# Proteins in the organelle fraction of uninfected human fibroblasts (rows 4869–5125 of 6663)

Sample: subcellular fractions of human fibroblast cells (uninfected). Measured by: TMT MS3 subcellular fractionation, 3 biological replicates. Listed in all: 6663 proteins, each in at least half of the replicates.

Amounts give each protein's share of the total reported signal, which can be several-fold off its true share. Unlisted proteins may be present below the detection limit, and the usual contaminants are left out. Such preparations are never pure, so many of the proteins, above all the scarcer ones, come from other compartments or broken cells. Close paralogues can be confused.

| rank | gene name | protein name | share (ppm) | found in | known location |
| --- | --- | --- | --- | --- | --- |
| 4869 | PIK3CD | Phosphatidylinositol 4,5-bisphosphate 3-kinase catalytic subunit delta isoform | 32 | 3/3 | cytoplasm |
| 4870 | VAMP3 | Vesicle-associated membrane protein 3 | 32 | 3/3 | early endosome membrane and recycling endosome membrane |
| 4871 | DUSP3 | Dual specificity protein phosphatase 3 | 32 | 3/3 | nucleus and cytoplasm |
| 4872 | STAMBP | STAM-binding protein | 32 | 3/3 | nucleus and membrane |
| 4873 | TCEA3 | Transcription elongation factor A protein 3 | 32 | 3/3 | nucleus |
| 4874 | RPS6KA1 | Ribosomal protein S6 kinase alpha-1 | 32 | 3/3 | nucleus and cytoplasm |
| 4875 | VKORC1 | Vitamin K epoxide reductase complex subunit 1 | 32 | 3/3 | endoplasmic reticulum |
| 4876 | INTS12 | Integrator complex subunit 12 | 32 | 3/3 | nucleus |
| 4877 | ZMYM1 | Zinc finger MYM-type protein 1 | 32 | 3/3 | nucleus |
| 4878 | IMP4 | U3 small nucleolar ribonucleoprotein protein IMP4 | 32 | 3/3 | nucleus and nucleolus |
| 4879 | NOTCH1 | Neurogenic locus notch homolog protein 1 | 32 | 3/3 | cell membrane and late endosome membrane |
| 4880 | FGD1 | FYVE, RhoGEF and PH domain-containing protein 1 | 32 | 3/3 | cytoplasm and cell projection |
| 4881 | NCKAP5L | Nck-associated protein 5-like | 32 | 3/3 | cytoplasm and cytoskeleton |
| 4882 | SMARCA2 | SWI/SNF-related matrix-associated actin-dependent regulator of chromatin subfamily A member 2 | 32 | 3/3 | nucleus |
| 4883 | URB2 | Unhealthy ribosome biogenesis protein 2 homolog | 32 | 3/3 | nucleus and nucleolus |
| 4884 | HDGFL2 | Hepatoma-derived growth factor-related protein 2 | 31 | 3/3 | nucleus and cytoplasm |
| 4885 | SIK3 | Serine/threonine-protein kinase SIK3 | 31 | 3/3 | cytoplasm |
| 4886 | CACTIN | Splicing factor Cactin | 31 | 3/3 | nucleus and cytoplasm |
| 4887 | CHPF | Chondroitin sulfate synthase 2 | 31 | 3/3 | Golgi and cytoplasm |
| 4888 | DYNC2I2 | Cytoplasmic dynein 2 intermediate chain 2 | 31 | 3/3 | cytoplasm and cytoskeleton |
| 4889 | ZFYVE26 | Zinc finger FYVE domain-containing protein 26 | 31 | 3/3 | cytoplasm and cytoskeleton |
| 4890 | GNPTAB | N-acetylglucosamine-1-phosphotransferase subunits alpha/beta | 31 | 3/3 | Golgi |
| 4891 | MTFR2 | Mitochondrial fission regulator 2 | 31 | 3/3 | mitochondrion |
| 4892 | ZFP36L1 | mRNA decay activator protein ZFP36L1 | 31 | 3/3 | nucleus and cytoplasm |
| 4893 | CCP110 | Centriolar coiled-coil protein of 110 kDa | 31 | 3/3 | cytoplasm and cytoskeleton |
| 4894 | TRIM22 | E3 ubiquitin-protein ligase TRIM22 | 31 | 3/3 | cytoplasm and nucleus |
| 4895 | CUL7 | Cullin-7 | 31 | 3/3 | cytoplasm and cytoskeleton |
| 4896 | BRCC3 | Lys-63-specific deubiquitinase BRCC36 | 31 | 3/3 | nucleus and cytoplasm |
| 4897 | AP5M1 | AP-5 complex subunit mu-1 | 31 | 3/3 | cytoplasm and cytosol |
| 4898 | CHML | Rab proteins geranylgeranyltransferase component A 2 | 31 | 3/3 | cytoplasm and cytosol |
| 4899 | GRAMD1C | Protein Aster-C | 31 | 3/3 | endoplasmic reticulum and cell membrane |
| 4900 | COX17 | Cytochrome c oxidase copper chaperone | 31 | 3/3 | mitochondrion and cytoplasm |
| 4901 | BLOC1S3 | Biogenesis of lysosome-related organelles complex 1 subunit 3 | 31 | 3/3 | cytoplasm |
| 4902 | TGS1 | Trimethylguanosine synthase | 31 | 3/3 | cytoplasm and nucleus |
| 4903 | SARAF | Store-operated calcium entry-associated regulatory factor | 31 | 3/3 | endoplasmic reticulum |
| 4904 | GATAD2B | Transcriptional repressor p66-beta | 31 | 3/3 | nucleus and chromosome |
| 4905 | C18orf32 | UPF0729 protein C18orf32 | 31 | 3/3 | endoplasmic reticulum and lipid droplet |
| 4906 | WBP2 | WW domain-binding protein 2 | 31 | 3/3 | cytoplasm and nucleus |
| 4907 | DPH5 | Diphthine methyl ester synthase | 31 | 3/3 |  |
| 4908 | CDC26 | Anaphase-promoting complex subunit CDC26 | 31 | 3/3 | nucleus |
| 4909 | SPC24 | Kinetochore protein Spc24 | 31 | 3/3 | nucleus and chromosome |
| 4910 | GCFC2 | Intron Large complex component GCFC2 | 31 | 3/3 | nucleus and nucleoplasm |
| 4911 | OSBPL10 | Oxysterol-binding protein-related protein 10 | 31 | 3/3 | cytoplasm and cytoskeleton |
| 4912 | TADA3 | Transcriptional adapter 3 | 31 | 3/3 | nucleus |
| 4913 | TMED1 | Transmembrane emp24 domain-containing protein 1 | 31 | 3/3 | cell membrane and endoplasmic reticulum |
| 4914 | ABCC3 | ATP-binding cassette sub-family C member 3 | 31 | 3/3 | basolateral cell membrane and basal cell membrane |
| 4915 | CHD9 | Chromodomain-helicase-DNA-binding protein 9 | 31 | 3/3 | cytoplasm and nucleus |
| 4916 | SLC2A3 | Solute carrier family 2, facilitated glucose transporter member 3 | 31 | 3/3 | cell membrane and perikaryon |
| 4917 | BRAF | Serine/threonine-protein kinase B-raf | 31 | 3/3 | nucleus and cytoplasm |
| 4918 | TOE1 | Target of EGR1 protein 1 | 31 | 3/3 | nucleus and nucleolus |
| 4919 | IRF2BP2 | Interferon regulatory factor 2-binding protein 2 | 31 | 3/3 | cytoplasm and nucleus |
| 4920 | AP4B1 | AP-4 complex subunit beta-1 | 31 | 3/3 | Golgi |
| 4921 | DDX19A | ATP-dependent RNA helicase DDX19A | 31 | 3/3 | cytoplasm and nucleus |
| 4922 | MRPS24 | Small ribosomal subunit protein uS3m | 31 | 3/3 | mitochondrion |
| 4923 | CDK19 | Cyclin-dependent kinase 19 | 31 | 3/3 | cytoplasm and perinuclear region |
| 4924 | GSTCD | Glutathione S-transferase C-terminal domain-containing protein | 31 | 3/3 | cytoplasm |
| 4925 | TMEM259 | Membralin | 31 | 3/3 | endoplasmic reticulum |
| 4926 | GALNT3 | Polypeptide N-acetylgalactosaminyltransferase 3 | 31 | 3/3 | Golgi |
| 4927 | METTL16 | RNA N(6)-adenosine-methyltransferase METTL16 | 31 | 3/3 | nucleus and cytoplasm |
| 4928 | ATF6B | Cyclic AMP-dependent transcription factor ATF-6 beta | 31 | 3/3 | endoplasmic reticulum and nucleus |
| 4929 | MICU3 | Calcium uptake protein 3, mitochondrial | 31 | 3/3 | mitochondrion |
| 4930 | KHDRBS3 | KH domain-containing, RNA-binding, signal transduction-associated protein 3 | 31 | 3/3 | nucleus |
| 4931 | KITLG | Kit ligand | 31 | 3/3 | cell membrane and cytoplasm |
| 4932 | EXOSC1 | Exosome complex component CSL4 | 31 | 3/3 | nucleus and nucleolus |
| 4933 | MED17 | Mediator of RNA polymerase II transcription subunit 17 | 31 | 3/3 | nucleus |
| 4934 | KCTD15 | BTB/POZ domain-containing protein KCTD15 | 31 | 3/3 | nucleus |
| 4935 | RPUSD2 | Pseudouridylate synthase RPUSD2 | 31 | 3/3 |  |
| 4936 | NRBF2 | Nuclear receptor-binding factor 2 | 31 | 3/3 | nucleus and cytoplasm |
| 4937 | PHACTR2 | Phosphatase and actin regulator 2 | 31 | 3/3 | membrane |
| 4938 | HIF1AN | Hypoxia-inducible factor 1-alpha inhibitor | 31 | 3/3 | nucleus and cytoplasm |
| 4939 | NOM1 | Nucleolar MIF4G domain-containing protein 1 | 31 | 3/3 | nucleus and nucleolus |
| 4940 | VPS26C | Vacuolar protein sorting-associated protein 26C | 31 | 3/3 | endosome |
| 4941 | PPIL3 | Peptidyl-prolyl cis-trans isomerase-like 3 | 31 | 3/3 |  |
| 4942 | CD82 | CD82 antigen | 31 | 2/3 | cell membrane and cytoplasmic vesicle |
| 4943 | ZC3HC1 | Zinc finger C3HC-type protein 1 | 31 | 3/3 | nucleus |
| 4944 | SLC15A4 | Solute carrier family 15 member 4 | 31 | 3/3 | lysosome and endosome membrane |
| 4945 | H1-1 | Histone H1.1 | 31 | 3/3 | nucleus and chromosome |
| 4946 | PLD2 | Phospholipase D2 | 31 | 3/3 | cell membrane |
| 4947 | TRMT11 | tRNA (guanine(10)-N(2))-methyltransferase TRMT11 | 31 | 3/3 | cytoplasm |
| 4948 | RBM12B | RNA-binding protein 12B | 31 | 3/3 |  |
| 4949 | HABP2 | Factor VII-activating protease | 31 | 3/3 | secreted |
| 4950 | GINS3 | DNA replication complex GINS protein PSF3 | 31 | 3/3 | nucleus and chromosome |
| 4951 | ANKRD31 | Ankyrin repeat domain-containing protein 31 | 31 | 3/3 | nucleus and chromosome |
| 4952 | TNFRSF1A | Tumor necrosis factor receptor superfamily member 1A | 31 | 3/3 | cell membrane and Golgi |
| 4953 | GAR1 | H/ACA ribonucleoprotein complex subunit 1 | 31 | 3/3 | nucleus and nucleolus |
| 4954 | C19orf53 | Leydig cell tumor 10 kDa protein homolog | 31 | 3/3 |  |
| 4955 | MID2 | Probable E3 ubiquitin-protein ligase MID2 | 31 | 3/3 | cytoplasm and cytoskeleton |
| 4956 | ISCA1 | Iron-sulfur cluster assembly 1 homolog, mitochondrial | 31 | 2/3 | mitochondrion |
| 4957 | PPP1CC | Serine/threonine-protein phosphatase PP1-gamma catalytic subunit | 31 | 3/3 | cytoplasm and nucleus |
| 4958 | TEFM | Transcription elongation factor, mitochondrial | 31 | 3/3 | mitochondrion |
| 4959 | UBL3 | Ubiquitin-like protein 3 | 30 | 3/3 | cell membrane |
| 4960 | CD40 | Tumor necrosis factor receptor superfamily member 5 | 30 | 3/3 | cell membrane and secreted |
| 4961 | NOP9 | Nucleolar protein 9 | 30 | 3/3 |  |
| 4962 | MRTFB | Myocardin-related transcription factor B | 30 | 3/3 | nucleus |
| 4963 | EXOSC5 | Exosome complex component RRP46 | 30 | 3/3 | nucleus and nucleolus |
| 4964 | WDR13 | WD repeat-containing protein 13 | 30 | 3/3 | nucleus |
| 4965 | TAF4 | Transcription initiation factor TFIID subunit 4 | 30 | 3/3 | nucleus |
| 4966 | S100A16 | Protein S100-A16 | 30 | 3/3 | nucleus and nucleolus |
| 4967 | DBR1 | Lariat debranching enzyme | 30 | 3/3 | nucleus |
| 4968 | PNKD | Probable thioesterase PNKD | 30 | 3/3 | cell membrane and mitochondrion |
| 4969 | ISY1 | Pre-mRNA-splicing factor ISY1 homolog | 30 | 3/3 | nucleus |
| 4970 | EPB41 | Protein 4.1 | 30 | 3/3 | cytoplasm and cytoskeleton |
| 4971 | FBXO30 | F-box only protein 30 | 30 | 3/3 |  |
| 4972 | FBXO9 | F-box only protein 9 | 30 | 3/3 | cytoplasm |
| 4973 | ZNF706 | Zinc finger protein 706 | 30 | 3/3 | cytoplasm and nucleus |
| 4974 | DCUN1D5 | DCN1-like protein 5 | 30 | 3/3 | nucleus and cytoplasm |
| 4975 | DCAF8 | DDB1- and CUL4-associated factor 8 | 30 | 3/3 | nucleus and cytoplasm |
| 4976 | DNAH5 | Dynein axonemal heavy chain 5 | 30 | 3/3 | cytoplasm and cytoskeleton |
| 4977 | BRPF1 | Peregrin | 30 | 3/3 | nucleus and chromosome |
| 4978 | ADCY9 | Adenylate cyclase type 9 | 30 | 3/3 | cell membrane |
| 4979 | CASP1 | Caspase-1 | 30 | 3/3 | cytoplasm and cell membrane |
| 4980 | NHP2 | H/ACA ribonucleoprotein complex subunit 2 | 30 | 3/3 | nucleus and nucleolus |
| 4981 | GINS4 | DNA replication complex GINS protein SLD5 | 30 | 3/3 | nucleus and chromosome |
| 4982 | ZNF281 | Zinc finger protein 281 | 30 | 3/3 | nucleus |
| 4983 | CCS | Copper chaperone for superoxide dismutase | 30 | 3/3 | cytoplasm |
| 4984 | TUSC3 | Dolichyl-diphosphooligosaccharide--protein glycosyltransferase subunit TUSC3 | 30 | 3/3 | endoplasmic reticulum |
| 4985 | TRMT1 | tRNA (guanine(26)-N(2))-dimethyltransferase | 30 | 3/3 | mitochondrion and nucleus |
| 4986 | SETD1A | Histone-lysine N-methyltransferase SETD1A | 30 | 3/3 | nucleus and chromosome |
| 4987 | DNTTIP1 | Deoxynucleotidyltransferase terminal-interacting protein 1 | 30 | 3/3 | nucleus |
| 4988 | MAPK14 | Mitogen-activated protein kinase 14 | 30 | 3/3 | cytoplasm and nucleus |
| 4989 | TBX3 | T-box transcription factor TBX3 | 30 | 3/3 | nucleus |
| 4990 | DCAF6 | DDB1- and CUL4-associated factor 6 | 30 | 3/3 | nucleus |
| 4991 | BTBD1 | BTB/POZ domain-containing protein 1 | 30 | 3/3 | cytoplasm |
| 4992 | NOP53 | Ribosome biogenesis protein NOP53 | 30 | 3/3 | nucleus and nucleolus |
| 4993 | BNIP2 | BCL2/adenovirus E1B 19 kDa protein-interacting protein 2 | 30 | 3/3 | cytoplasm and perinuclear region |
| 4994 | POLD3 | DNA polymerase delta subunit 3 | 30 | 3/3 | cytoplasm and nucleus |
| 4995 | TMEM167B | Protein kish-B | 30 | 2/3 | Golgi |
| 4996 | ABCB8 | Mitochondrial potassium channel ATP-binding subunit | 30 | 3/3 | mitochondrion |
| 4997 | NPM3 | Nucleoplasmin-3 | 30 | 3/3 | nucleus and nucleolus |
| 4998 | AHDC1 | Transcription factor Gibbin | 30 | 3/3 | nucleus and chromosome |
| 4999 | GLUL | Glutamine synthetase | 30 | 3/3 | cytoplasm and cytosol |
| 5000 | GARRE1 | Granule associated Rac and RHOG effector protein 1 | 30 | 3/3 | cytoplasm and p-body |
| 5001 | SUGP1 | SURP and G-patch domain-containing protein 1 | 30 | 3/3 | nucleus |
| 5002 | ABHD6 | Monoacylglycerol lipase ABHD6 | 30 | 3/3 | late endosome membrane and lysosome |
| 5003 | TANC2 | Protein TANC2 | 30 | 3/3 | cell projection and dendritic spine |
| 5004 | HINT3 | Adenosine 5'-monophosphoramidase HINT3 | 30 | 3/3 | cytoplasm and nucleus |
| 5005 | MAPK7 | Mitogen-activated protein kinase 7 | 30 | 3/3 | cytoplasm and nucleus |
| 5006 | PTP4A2 | Protein tyrosine phosphatase type IVA 2 | 30 | 3/3 | cell membrane and early endosome |
| 5007 | FAM83G | Protein FAM83G | 30 | 3/3 | cytoplasm and cytosol |
| 5008 | FN3KRP | Ketosamine-3-kinase | 30 | 3/3 |  |
| 5009 | PLP2 | Proteolipid protein 2 | 29 | 3/3 | membrane |
| 5010 | D2HGDH | D-2-hydroxyglutarate dehydrogenase, mitochondrial | 29 | 3/3 | mitochondrion |
| 5011 | SIN3B | Paired amphipathic helix protein Sin3b | 29 | 3/3 | nucleus |
| 5012 | IKBKE | Inhibitor of nuclear factor kappa-B kinase subunit epsilon | 29 | 3/3 | cytoplasm and nucleus |
| 5013 | CPEB4 | Cytoplasmic polyadenylation element-binding protein 4 | 29 | 3/3 | cytoplasm and cell projection |
| 5014 | CBFB | Core-binding factor subunit beta | 29 | 3/3 | nucleus |
| 5015 | ACAN | Aggrecan core protein | 29 | 3/3 | secreted and extracellular space |
| 5016 | MYO15A | Unconventional myosin-XV | 29 | 3/3 | cell projection and stereocilium |
| 5017 | REEP4 | Receptor expression-enhancing protein 4 | 29 | 3/3 | endoplasmic reticulum |
| 5018 | ORC2 | Origin recognition complex subunit 2 | 29 | 3/3 | nucleus |
| 5019 | BTD | Biotinidase | 29 | 3/3 | secreted and extracellular space |
| 5020 | LRWD1 | Leucine-rich repeat and WD repeat-containing protein 1 | 29 | 3/3 | nucleus and chromosome |
| 5021 | H1-2 | Histone H1.2 | 29 | 3/3 | nucleus and chromosome |
| 5022 | COLGALT2 | Procollagen galactosyltransferase 2 | 29 | 3/3 | endoplasmic reticulum |
| 5023 | H1-4 | Histone H1.4 | 29 | 3/3 | nucleus and chromosome |
| 5024 | NSUN5 | 28S rRNA (cytosine-C(5))-methyltransferase | 29 | 3/3 | nucleus and nucleolus |
| 5025 | LRIG2 | Leucine-rich repeats and immunoglobulin-like domains protein 2 | 29 | 3/3 | cell membrane and cytoplasm |
| 5026 | WDR91 | WD repeat-containing protein 91 | 29 | 3/3 | early endosome membrane and late endosome membrane |
| 5027 | GMEB1 | Glucocorticoid modulatory element-binding protein 1 | 29 | 3/3 | nucleus and cytoplasm |
| 5028 | PHAF1 | Phagosome assembly factor 1 | 29 | 3/3 | cytoplasm and preautophagosomal structure |
| 5029 | APOE | Apolipoprotein E | 29 | 3/3 | secreted and extracellular space |
| 5030 | SNF8 | Vacuolar-sorting protein SNF8 | 29 | 3/3 | cytoplasm and endosome membrane |
| 5031 | MAST4 | Microtubule-associated serine/threonine-protein kinase 4 | 29 | 3/3 | cytoplasm |
| 5032 | DNAJC17 | DnaJ homolog subfamily C member 17 | 29 | 3/3 | cytoplasm and nucleus |
| 5033 | SPIRE1 | Protein spire homolog 1 | 29 | 3/3 | cytoplasm and cytoskeleton |
| 5034 | ALKBH3 | Alpha-ketoglutarate-dependent dioxygenase alkB homolog 3 | 29 | 3/3 | nucleus and cytoplasm |
| 5035 | RFT1 | Man(5)GlcNAc(2)-PP-dolichol translocation protein RFT1 | 29 | 3/3 | endoplasmic reticulum |
| 5036 | RABGGTA | Geranylgeranyl transferase type-2 subunit alpha | 29 | 3/3 |  |
| 5037 | ANKRD26 | Ankyrin repeat domain-containing protein 26 | 29 | 3/3 |  |
| 5038 | RWDD1 | RWD domain-containing protein 1 | 29 | 3/3 |  |
| 5039 | DDX60L | Probable ATP-dependent RNA helicase DDX60-like | 29 | 3/3 |  |
| 5040 | FOXK2 | Forkhead box protein K2 | 29 | 3/3 | nucleus and cytoplasm |
| 5041 | GPSM2 | G-protein-signaling modulator 2 | 29 | 3/3 | cytoplasm and cell cortex |
| 5042 | RNF14 | E3 ubiquitin-protein ligase RNF14 | 29 | 3/3 | cytoplasm and nucleus |
| 5043 | RAB3IL1 | Guanine nucleotide exchange factor for Rab-3A | 29 | 3/3 |  |
| 5044 | TNFRSF10D | Tumor necrosis factor receptor superfamily member 10D | 29 | 3/3 | membrane |
| 5045 | TRAPPC14 | Trafficking protein particle complex subunit 14 | 29 | 3/3 | cytoplasm and cytoskeleton |
| 5046 | XPO6 | Exportin-6 | 29 | 3/3 | nucleus and cytoplasm |
| 5047 | RBMXL3 | RNA-binding motif protein, X-linked-like-3 | 29 | 3/3 |  |
| 5048 | MFAP1 | Microfibrillar-associated protein 1 | 29 | 3/3 | nucleus |
| 5049 | MARCHF6 | E3 ubiquitin-protein ligase MARCHF6 | 29 | 3/3 | endoplasmic reticulum |
| 5050 | CCDC117 | Coiled-coil domain-containing protein 117 | 29 | 3/3 | cytoplasm and cytoskeleton |
| 5051 | MSRA | Mitochondrial peptide methionine sulfoxide reductase | 29 | 3/3 | mitochondrion and cytoplasm |
| 5052 | SNRPG | Small nuclear ribonucleoprotein G | 29 | 3/3 | cytoplasm and cytosol |
| 5053 | PDZD11 | PDZ domain-containing protein 11 | 29 | 3/3 | secreted and cytoplasm |
| 5054 | C8orf82 | UPF0598 protein C8orf82 | 29 | 3/3 |  |
| 5055 | CEP85 | Centrosomal protein of 85 kDa | 29 | 3/3 | cytoplasm and cytoskeleton |
| 5056 | JAGN1 | Protein jagunal homolog 1 | 29 | 3/3 | endoplasmic reticulum |
| 5057 | GIGYF1 | GRB10-interacting GYF protein 1 | 29 | 3/3 |  |
| 5058 | STK11IP | Serine/threonine-protein kinase 11-interacting protein | 29 | 2/3 | cytoplasm |
| 5059 | CENPC | Centromere protein C | 29 | 3/3 | nucleus and chromosome |
| 5060 | TIMM8B | Mitochondrial import inner membrane translocase subunit Tim8 B | 29 | 3/3 | mitochondrion |
| 5061 | NIF3L1 | NIF3-like protein 1 | 29 | 3/3 | cytoplasm and nucleus |
| 5062 | DRAP1 | Dr1-associated corepressor | 29 | 3/3 | nucleus |
| 5063 | ADAM19 | Disintegrin and metalloproteinase domain-containing protein 19 | 29 | 3/3 | membrane |
| 5064 | C8orf33 | UPF0488 protein C8orf33 | 29 | 3/3 |  |
| 5065 | CCDC14 | Coiled-coil domain-containing protein 14 | 29 | 3/3 | cytoplasm and cytoskeleton |
| 5066 | CHTF18 | Chromosome transmission fidelity protein 18 homolog | 29 | 3/3 | nucleus |
| 5067 | RELB | Transcription factor RelB | 29 | 3/3 | nucleus and cytoplasm |
| 5068 | EPB41L1 | Band 4.1-like protein 1 | 29 | 3/3 | cytoplasm and cytoskeleton |
| 5069 | TEAD3 | Transcriptional enhancer factor TEF-5 | 29 | 3/3 | nucleus |
| 5070 | MLLT1 | Protein ENL | 29 | 3/3 | nucleus |
| 5071 | KCMF1 | E3 ubiquitin-protein ligase KCMF1 | 29 | 3/3 | cytoplasm and late endosome |
| 5072 | SLC43A3 | Equilibrative nucleobase transporter 1 | 29 | 3/3 | basolateral cell membrane |
| 5073 | PLEKHJ1 | Pleckstrin homology domain-containing family J member 1 | 29 | 2/3 |  |
| 5074 | UBAP1 | Ubiquitin-associated protein 1 | 29 | 3/3 | cytoplasm and cytosol |
| 5075 | TMEM200A | Transmembrane protein 200A | 29 | 3/3 | membrane |
| 5076 | L2HGDH | L-2-hydroxyglutarate dehydrogenase, mitochondrial | 29 | 3/3 | mitochondrion |
| 5077 | DDX59 | Probable ATP-dependent RNA helicase DDX59 | 29 | 3/3 | cytoplasm and nucleus |
| 5078 | TOMM20 | Mitochondrial import receptor subunit TOM20 homolog | 29 | 3/3 | mitochondrion |
| 5079 | GSPT2 | Eukaryotic peptide chain release factor GTP-binding subunit ERF3B | 29 | 3/3 | cytoplasm |
| 5080 | PIN1 | Peptidyl-prolyl cis-trans isomerase NIMA-interacting 1 | 29 | 3/3 | nucleus and cytoplasm |
| 5081 | CNOT4 | CCR4-NOT transcription complex subunit 4 | 29 | 3/3 | cytoplasm and nucleus |
| 5082 | C3orf38 | Uncharacterized protein C3orf38 | 29 | 3/3 |  |
| 5083 | CHST12 | Carbohydrate sulfotransferase 12 | 29 | 3/3 | Golgi |
| 5084 | NEK1 | Serine/threonine-protein kinase Nek1 | 29 | 3/3 | nucleus and cytoplasm |
| 5085 | OGFOD3 | 2-oxoglutarate and iron-dependent oxygenase domain-containing protein 3 | 29 | 3/3 | membrane |
| 5086 | PSMG2 | Proteasome assembly chaperone 2 | 29 | 3/3 | nucleus |
| 5087 | LRIG3 | Leucine-rich repeats and immunoglobulin-like domains protein 3 | 29 | 3/3 | cell membrane and cytoplasmic vesicle membrane |
| 5088 | ZFP91 | E3 ubiquitin-protein ligase ZFP91 | 29 | 3/3 | nucleus |
| 5089 | HGH1 | Protein HGH1 homolog | 28 | 3/3 |  |
| 5090 | MITD1 | MIT domain-containing protein 1 | 28 | 3/3 | late endosome membrane and midbody |
| 5091 | RAB43 | Ras-related protein Rab-43 | 28 | 3/3 | cytoplasmic vesicle and phagosome |
| 5092 | CDK9 | Cyclin-dependent kinase 9 | 28 | 3/3 | nucleus and cytoplasm |
| 5093 | FOSL1 | Fos-related antigen 1 | 28 | 3/3 | nucleus |
| 5094 | RHBDF2 | Inactive rhomboid protein 2 | 28 | 3/3 | endoplasmic reticulum and cell membrane |
| 5095 | SLC25A32 | Solute carrier family 25 member 32 | 28 | 3/3 | mitochondrion |
| 5096 | UBAC2 | Ubiquitin-associated domain-containing protein 2 | 28 | 3/3 | endoplasmic reticulum |
| 5097 | GOLT1B | Vesicle transport protein GOT1B | 28 | 3/3 | Golgi |
| 5098 | WRNIP1 | ATPase WRNIP1 | 28 | 3/3 | nucleus and cytoplasm |
| 5099 | SAP30BP | SAP30-binding protein | 28 | 3/3 | nucleus |
| 5100 | SMARCD1 | SWI/SNF-related matrix-associated actin-dependent regulator of chromatin subfamily D member 1 | 28 | 3/3 | nucleus |
| 5101 | UIMC1 | BRCA1-A complex subunit RAP80 | 28 | 3/3 | nucleus |
| 5102 | PLPP1 | Phospholipid phosphatase 1 | 28 | 3/3 | cell membrane and apical cell membrane |
| 5103 | SYVN1 | E3 ubiquitin-protein ligase synoviolin | 28 | 3/3 | endoplasmic reticulum |
| 5104 | CDC25B | M-phase inducer phosphatase 2 | 28 | 3/3 | cytoplasm and cytoskeleton |
| 5105 | PPP4R3B | Serine/threonine-protein phosphatase 4 regulatory subunit 3B | 28 | 3/3 | cytoplasm and cytoskeleton |
| 5106 | WDR62 | WD repeat-containing protein 62 | 28 | 3/3 | nucleus and cytoplasm |
| 5107 | RNF149 | E3 ubiquitin-protein ligase RNF149 | 28 | 3/3 | membrane |
| 5108 | PDCD1LG2 | Programmed cell death 1 ligand 2 | 28 | 2/3 | secreted and endomembrane system |
| 5109 | TRIR | Telomerase RNA component interacting RNase | 28 | 3/3 |  |
| 5110 | DCK | Deoxycytidine kinase | 28 | 3/3 | nucleus |
| 5111 | ZNF330 | Zinc finger protein 330 | 28 | 3/3 | nucleus and nucleolus |
| 5112 | ARID2 | AT-rich interactive domain-containing protein 2 | 28 | 3/3 | nucleus |
| 5113 | PSMB10 | Proteasome subunit beta type-10 | 28 | 3/3 | cytoplasm and nucleus |
| 5114 | PPP6R2 | Serine/threonine-protein phosphatase 6 regulatory subunit 2 | 28 | 3/3 | cytoplasm |
| 5115 | UST | Uronyl 2-sulfotransferase | 28 | 3/3 | Golgi |
| 5116 | BLM | RecQ-like DNA helicase BLM | 28 | 3/3 | nucleus |
| 5117 | MTERF3 | Transcription termination factor 3, mitochondrial | 28 | 3/3 | mitochondrion |
| 5118 | PCGF2 | Polycomb group RING finger protein 2 | 28 | 3/3 | nucleus |
| 5119 | BRD3 | Bromodomain-containing protein 3 | 28 | 3/3 | nucleus and chromosome |
| 5120 | TYW1 | S-adenosyl-L-methionine-dependent tRNA 4-demethylwyosine synthase TYW1 | 28 | 3/3 |  |
| 5121 | SSR3 | Translocon-associated protein subunit gamma | 28 | 3/3 | endoplasmic reticulum |
| 5122 | SRSF6 | Serine/arginine-rich splicing factor 6 | 28 | 3/3 | nucleus |
| 5123 | TRAPPC2L | Trafficking protein particle complex subunit 2-like protein | 28 | 3/3 | cytoplasm and perinuclear region |
| 5124 | NANP | N-acylneuraminate-9-phosphatase | 28 | 3/3 |  |
| 5125 | ME3 | NADP-dependent malic enzyme, mitochondrial | 28 | 3/3 | mitochondrion |